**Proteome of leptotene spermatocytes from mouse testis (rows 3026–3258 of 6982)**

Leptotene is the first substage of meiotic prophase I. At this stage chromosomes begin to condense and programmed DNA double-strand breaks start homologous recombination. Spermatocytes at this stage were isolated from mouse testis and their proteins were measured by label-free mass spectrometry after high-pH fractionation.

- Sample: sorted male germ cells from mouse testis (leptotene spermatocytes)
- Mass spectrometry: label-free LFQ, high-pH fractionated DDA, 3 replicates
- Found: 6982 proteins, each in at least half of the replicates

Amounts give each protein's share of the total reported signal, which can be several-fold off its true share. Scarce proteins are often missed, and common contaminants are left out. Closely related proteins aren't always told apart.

Gene	Accession	Name	Share (ppm)
Med23	Q80YQ2	Mediator of RNA polymerase II transcription subunit 23	34
Tmx2	Q9D710	Thioredoxin-related transmembrane protein 2	34
Rad51ap1	Q8C551	RAD51-associated protein 1	34
Smap2	Q7TN29	Stromal membrane-associated protein 2	34
Zyx	Q62523	Zyxin	34
Jmjd6	Q9ERI5	Bifunctional arginine demethylase and lysyl-hydroxylase JMJD6	34
Selenof	Q9ERR7	Selenoprotein F	34
Syf2	Q9D198	Pre-mRNA-splicing factor SYF2	34
Cyth2	P63034	Cytohesin-2	34
Ndufs4	Q9CXZ1	NADH dehydrogenase [ubiquinone] iron-sulfur protein 4, mitochondrial	34
Nme3	Q9WV85	Nucleoside diphosphate kinase 3	34
Tomm20	Q9DCC8	Mitochondrial import receptor subunit TOM20 homolog	34
Polr2i	P60898	DNA-directed RNA polymerase II subunit RPB9	34
Scpep1	Q920A5	Retinoid-inducible serine carboxypeptidase	34
Rec8	Q8C5S7	Meiotic recombination protein REC8 homolog	34
Os9	Q8K2C7	Protein OS-9	34
Mrps34	Q9JIK9	Small ribosomal subunit protein mS34	34
Dctn3	Q9Z0Y1	Dynactin subunit 3	34
Abraxas1	Q8BPZ8	BRCA1-A complex subunit Abraxas 1	34
Trappc13	Q3TIR1	Trafficking protein particle complex subunit 13	34
Usp15	Q8R5H1	Ubiquitin carboxyl-terminal hydrolase 15	34
Slain2	Q8CI08	SLAIN motif-containing protein 2	34
Cdh2	P15116	Cadherin-2	34
Ncstn	P57716	Nicastrin	34
Zc3h4	Q6ZPZ3	Zinc finger CCCH domain-containing protein 4	34
Asap1	Q9QWY8	Arf-GAP with SH3 domain, ANK repeat and PH domain-containing protein 1	34
Mcat	Q8R3F5	Malonyl-CoA-acyl carrier protein transacylase, mitochondrial	34
Rnf141	Q99MB7	RING finger protein 141	34
Hddc2	Q3SXD3	5'-deoxynucleotidase HDDC2	34
Ttc38	A3KMP2	Tetratricopeptide repeat protein 38	34
Dvl2	Q60838	Segment polarity protein dishevelled homolog DVL-2	34
Rhot2	Q8JZN7	Mitochondrial Rho GTPase 2	34
Ktn1	Q61595	Kinectin	33
Gtf2h3	Q8VD76	General transcription factor IIH subunit 3	33
Rabep2	Q91WG2	Rab GTPase-binding effector protein 2	33
Mepce	Q8K3A9	7SK snRNA methylphosphate capping enzyme	33
Prmt3	Q922H1	Protein arginine N-methyltransferase 3	33
Unc119b	Q8C4B4	Protein unc-119 homolog B	33
Coprs	Q9CQ13	Coordinator of PRMT5 and differentiation stimulator	33
Med24	Q99K74	Mediator of RNA polymerase II transcription subunit 24	33
Dop1a	Q8BL99	Protein DOP1A	33
Ttf2	Q5NC05	Transcription termination factor 2	33
Mlst8	Q9DCJ1	Target of rapamycin complex subunit LST8	33
Tars3	Q8BLY2	Threonine--tRNA ligase 2, cytoplasmic	33
Ace	P09470	Angiotensin-converting enzyme	33
Yrdc	Q3U5F4	Threonylcarbamoyl-AMP synthase	33
Ttc19	Q8CC21	Tetratricopeptide repeat protein 19, mitochondrial	33
Tfcp2	Q9ERA0	Alpha-globin transcription factor CP2	33
Cxadr	P97792	Coxsackievirus and adenovirus receptor homolog	33
Ppil3	Q9D6L8	Peptidyl-prolyl cis-trans isomerase-like 3	33
Mms19	Q9D071	MMS19 nucleotide excision repair protein homolog	33
Babam1	Q3UI43	BRISC and BRCA1-A complex member 1	33
Lrrfip2	Q91WK0	Leucine-rich repeat flightless-interacting protein 2	33
Sh3kbp1	Q8R550	SH3 domain-containing kinase-binding protein 1	33
Mtf2	Q02395	Metal-response element-binding transcription factor 2	33
Acsbg1	Q99PU5	Long-chain-fatty-acid--CoA ligase ACSBG1	33
Psmc3ip	O35047	Homologous-pairing protein 2 homolog	33
H1-5	P43276	Histone H1.5	33
Golga1	Q9CW79	Golgin subfamily A member 1	33
Gpn1	Q8VCE2	GPN-loop GTPase 1	33
Map3k7	Q62073	Mitogen-activated protein kinase kinase kinase 7	33
Cmc1	Q9CPZ8	COX assembly mitochondrial protein homolog	33
Pcyt2	Q922E4	Ethanolamine-phosphate cytidylyltransferase	33
Mrpl3	Q99N95	Large ribosomal subunit protein uL3m	33
Agfg2	Q80WC7	Arf-GAP domain and FG repeat-containing protein 2	33
Myo6	Q64331	Unconventional myosin-VI	33
Exosc9	Q9JHI7	Exosome complex component RRP45	33
Ripk2	P58801	Receptor-interacting serine/threonine-protein kinase 2	33
Derpc	P0CG14	Decreased expression in renal and prostate cancer protein	33
Fkbp10	Q61576	Peptidyl-prolyl cis-trans isomerase FKBP10	33
Wipf2	Q6PEV3	WAS/WASL-interacting protein family member 2	33
Cog8	Q9JJA2	Conserved oligomeric Golgi complex subunit 8	33
Coq5	Q9CXI0	2-methoxy-6-polyprenyl-1,4-benzoquinol methylase, mitochondrial	32
Exosc6	Q8BTW3	Exosome complex component MTR3	32
Wdr4	Q9EP82	tRNA (guanine-N(7)-)-methyltransferase non-catalytic subunit WDR4	32
Chuk	Q60680	Inhibitor of nuclear factor kappa-B kinase subunit alpha	32
Chmp1b1	Q99LU0	Charged multivesicular body protein 1B1	32
Chek1	O35280	Serine/threonine-protein kinase Chk1	32
Msn	P26041	Moesin	32
Msi1	Q61474	RNA-binding protein Musashi homolog 1	32
Cdc45	Q9Z1X9	Cell division control protein 45 homolog	32
Rnf216	P58283	E3 ubiquitin-protein ligase RNF216	32
Nsmce2	Q91VT1	E3 SUMO-protein ligase NSE2	32
Slu7	Q8BHJ9	Pre-mRNA-splicing factor SLU7	32
Dera	Q91YP3	Deoxyribose-phosphate aldolase	32
Nepro	Q8R2U2	Nucleolus and neural progenitor protein	32
Plekhh1	Q80TI1	Pleckstrin homology domain-containing family H member 1	32
Cpt1a	P97742	Carnitine O-palmitoyltransferase 1, liver isoform	32
Mecp2	Q9Z2D6	Methyl-CpG-binding protein 2	32
Gtf2a2	Q80ZM7	Transcription initiation factor IIA subunit 2	32
Ascc2	Q91WR3	Activating signal cointegrator 1 complex subunit 2	32
Celf2	Q9Z0H4	CUGBP Elav-like family member 2	32
Abl2	Q4JIM5	Tyrosine-protein kinase ABL2	32
Vps33a	Q9D2N9	Vacuolar protein sorting-associated protein 33A	32
Ints5	Q8CHT3	Integrator complex subunit 5	32
Akap4	Q60662	A-kinase anchor protein 4	32
Dctn4	Q8CBY8	Dynactin subunit 4	32
Pcnp	Q6P8I4	PEST proteolytic signal-containing nuclear protein	32
Senp1	P59110	Sentrin-specific protease 1	32
Cox7a2l	Q61387	Cytochrome c oxidase subunit 7A2-like, mitochondrial	32
Ndufb5	Q9CQH3	NADH dehydrogenase [ubiquinone] 1 beta subcomplex subunit 5, mitochondrial	32
Ndufb8	Q9D6J5	NADH dehydrogenase [ubiquinone] 1 beta subcomplex subunit 8, mitochondrial	32
Dnajb6	O54946	DnaJ homolog subfamily B member 6	32
Trmt10a	Q8C1Z8	tRNA methyltransferase 10 homolog A	32
Maea	Q4VC33	E3 ubiquitin-protein transferase MAEA	32
Use1	Q9CQ56	Vesicle transport protein USE1	32
Mob2	Q8VI63	MOB kinase activator 2	32
Ift22	Q9DAI2	Intraflagellar transport protein 22 homolog	32
Nif3l1	Q9EQ80	NIF3-like protein 1	32
Borcs5	Q9D920	BLOC-1-related complex subunit 5	32
Alg1	Q921Q3	Chitobiosyldiphosphodolichol beta-mannosyltransferase	32
Terf1	P70371	Telomeric repeat-binding factor 1	32
Cnot7	Q60809	CCR4-NOT transcription complex subunit 7	32
Mark3	Q03141	MAP/microtubule affinity-regulating kinase 3	32
Tdp2	Q9JJX7	Tyrosyl-DNA phosphodiesterase 2	32
Rnf32	Q9JIT1	RING finger protein 32	32
Dck	P43346	Deoxycytidine kinase	32
Rps6ka6	Q7TPS0	Ribosomal protein S6 kinase alpha-6	32
Ubac1	Q8VDI7	Ubiquitin-associated domain-containing protein 1	32
Rbl1	Q64701	Retinoblastoma-like protein 1	31
Fam221a	Q8C790	Protein FAM221A	31
Pcid2	Q8BFV2	PCI domain-containing protein 2	31
Q6PIU9	Q6PIU9	Uncharacterized protein FLJ45252 homolog	31
Brd8	Q8R3B7	Bromodomain-containing protein 8	31
Exosc8	Q9D753	Exosome complex component RRP43	31
Alms1	Q8K4E0	Centrosome-associated protein ALMS1	31
Pald1	P70261	Paladin	31
Mta3	Q924K8	Metastasis-associated protein MTA3	31
Anxa5	P48036	Annexin A5	31
Exoc4	O35382	Exocyst complex component 4	31
Pmm1	O35621	Phosphomannomutase 1	31
Dnajb12	Q9QYI4	DnaJ homolog subfamily B member 12	31
Ado	Q6PDY2	2-aminoethanethiol dioxygenase	31
Smarcb1	Q9Z0H3	SWI/SNF-related matrix-associated actin-dependent regulator of chromatin subfamily B member 1	31
Gabpb1	Q00420	GA-binding protein subunit beta-1	31
Tor1aip1	Q921T2	Torsin-1A-interacting protein 1	31
Stxbp2	Q64324	Syntaxin-binding protein 2	31
Ndufs8	Q8K3J1	NADH dehydrogenase [ubiquinone] iron-sulfur protein 8, mitochondrial	31
S100pbp	Q9D5K4	S100P-binding protein	31
Fabp5	Q05816	Fatty acid-binding protein 5	31
Ptgr2	Q8VDQ1	Prostaglandin reductase 2	31
Tbc1d22a	Q8R5A6	TBC1 domain family member 22A	31
Arf6	P62331	ADP-ribosylation factor 6	31
Nsdhl	Q9R1J0	Sterol-4-alpha-carboxylate 3-dehydrogenase, decarboxylating	31
Elmo1	Q8BPU7	Engulfment and cell motility protein 1	31
Dhcr7	O88455	7-dehydrocholesterol reductase	31
Prpf18	Q8BM39	Pre-mRNA-splicing factor 18	31
Cpq	Q9WVJ3	Carboxypeptidase Q	31
Prepl	Q8C167	Prolyl endopeptidase-like	31
Ndufa6	Q9CQZ5	NADH dehydrogenase [ubiquinone] 1 alpha subcomplex subunit 6	31
Ndc80	Q9D0F1	Kinetochore protein NDC80 homolog	31
Depdc5	P61460	GATOR1 complex protein DEPDC5	31
Pex13	Q9D0K1	Peroxisomal membrane protein PEX13	31
Ephx1	Q9D379	Epoxide hydrolase 1	31
Senp7	Q8BUH8	Sentrin-specific protease 7	31
Atp7a	Q64430	Copper-transporting ATPase 1	31
Pam16	Q9CQV1	Mitochondrial import inner membrane translocase subunit TIM16	31
Mrps9	Q9D7N3	Small ribosomal subunit protein uS9m	31
Fbxo21	Q8VDH1	F-box only protein 21	31
Tdrd3	Q91W18	Tudor domain-containing protein 3	31
Pom121	Q8K3Z9	Nuclear envelope pore membrane protein POM 121	31
Mtmr7	Q9Z2C9	Phosphatidylinositol-3-phosphate phosphatase MTMR7	31
Epn1	Q80VP1	Epsin-1	31
Cecr2	E9Q2Z1	Chromatin remodeling regulator CECR2	31
Rogdi	Q3TDK6	Protein rogdi homolog	31
Fut8	Q9WTS2	Alpha-(1,6)-fucosyltransferase	31
Coa7	Q921H9	Cytochrome c oxidase assembly factor 7	31
Myo18a	Q9JMH9	Unconventional myosin-XVIIIa	31
Armc1	Q9D7A8	Armadillo repeat-containing protein 1	31
Ints9	Q8K114	Integrator complex subunit 9	31
Ints8	Q80V86	Integrator complex subunit 8	30
Ccdc65	Q8VHI7	Dynein regulatory complex subunit 2	30
Abhd12	Q99LR1	Lysophosphatidylserine lipase ABHD12	30
Zbtb8os	Q505B7	Protein archease	30
Sbf1	Q6ZPE2	Myotubularin-related protein 5	30
Maoa	Q64133	Amine oxidase [flavin-containing] A	30
Pias4	Q9JM05	E3 SUMO-protein ligase PIAS4	30
Med6	Q921D4	Mediator of RNA polymerase II transcription subunit 6	30
Itpr3	P70227	Inositol 1,4,5-trisphosphate-gated calcium channel ITPR3	30
Taf7	Q9R1C0	Transcription initiation factor TFIID subunit 7	30
Morf4l1	P60762	Mortality factor 4-like protein 1	30
Focad	A2AKG8	Focadhesin	30
Spast	Q9QYY8	Spastin	30
Timm8b	P62077	Mitochondrial import inner membrane translocase subunit Tim8 B	30
Oscp1	Q8BHW2	Protein OSCP1	30
Nhp2	Q9CRB2	H/ACA ribonucleoprotein complex subunit 2	30
Ubl5	Q9EPV8	Ubiquitin-like protein 5	30
Mrpl19	Q9D338	Large ribosomal subunit protein bL19m	30
Hace1	Q3U0D9	E3 ubiquitin-protein ligase HACE1	30
Plekhg5	Q66T02	Pleckstrin homology domain-containing family G member 5	30
Nrf1	Q9WU00	Nuclear respiratory factor 1	30
Lamp2	P17047	Lysosome-associated membrane glycoprotein 2	30
Tbc1d9b	Q5SVR0	TBC1 domain family member 9B	30
Camlg	P49070	Guided entry of tail-anchored proteins factor CAMLG	30
Abca2	P41234	ATP-binding cassette sub-family A member 2	30
Abcb6	Q9DC29	ATP-binding cassette sub-family B member 6	30
Gemin2	Q9CQQ4	Gem-associated protein 2	30
Rpusd2	Q149F1	Pseudouridylate synthase RPUSD2	30
Ppp4r1	Q8K2V1	Serine/threonine-protein phosphatase 4 regulatory subunit 1	30
Slx9	P58468	Ribosome biogenesis protein SLX9 homolog	30
Boll	Q924M5	Protein boule-like	30
Cyb5r1	Q9DB73	NADH-cytochrome b5 reductase 1	30
Lsm1	Q8VC85	U6 snRNA-associated Sm-like protein LSm1	30
Clasp1	Q80TV8	CLIP-associating protein 1	30
Cdk8	Q8R3L8	Cyclin-dependent kinase 8	30
Trim24	Q64127	Transcription intermediary factor 1-alpha	30
Tnrc6b	Q8BKI2	Trinucleotide repeat-containing gene 6B protein	30
Ect2	Q07139	Protein ECT2	30
Drosha	Q5HZJ0	Ribonuclease 3	30
Nt5c3b	Q3UFY7	7-methylguanosine phosphate-specific 5'-nucleotidase	30
Txnl4a	P83877	Thioredoxin-like protein 4A	30
Cryzl1	Q921W4	Quinone oxidoreductase-like protein 1	30
Prpf38b	Q80SY5	Pre-mRNA-splicing factor 38B	30
Dtnb	O70585	Dystrobrevin beta	30
Vamp4	O70480	Vesicle-associated membrane protein 4	30
Ech1	O35459	Delta(3,5)-Delta(2,4)-dienoyl-CoA isomerase, mitochondrial	30
Rbm12b2	Q66JV4	RNA-binding protein 12B-B	30
Timm9	Q9WV98	Mitochondrial import inner membrane translocase subunit Tim9	30
Vma12	Q5SYH2	Vacuolar ATPase assembly protein VMA12	30
Ltv1	Q6NSQ7	Protein LTV1 homolog	30
Med10	Q9CXU0	Mediator of RNA polymerase II transcription subunit 10	30
Hacd3	Q8K2C9	Very-long-chain (3R)-3-hydroxyacyl-CoA dehydratase 3	30
Gstz1	Q9WVL0	Maleylacetoacetate isomerase	29
Tigar	Q8BZA9	Fructose-2,6-bisphosphatase TIGAR	29
Tmem41b	Q8K1A5	Transmembrane protein 41B	29
Ipo11	Q8K2V6	Importin-11	29
Plcd1	Q8R3B1	1-phosphatidylinositol 4,5-bisphosphate phosphodiesterase delta-1	29
Srp19	Q9D7A6	Signal recognition particle 19 kDa protein	29
P33monox	Q9DBN4	Putative monooxygenase p33MONOX	29
Rbm38	Q62176	RNA-binding protein 38	29
Lmtk2	Q3TYD6	Serine/threonine-protein kinase LMTK2	29
Pi4kb	Q8BKC8	Phosphatidylinositol 4-kinase beta	29
Tab3	Q571K4	TGF-beta-activated kinase 1 and MAP3K7-binding protein 3	29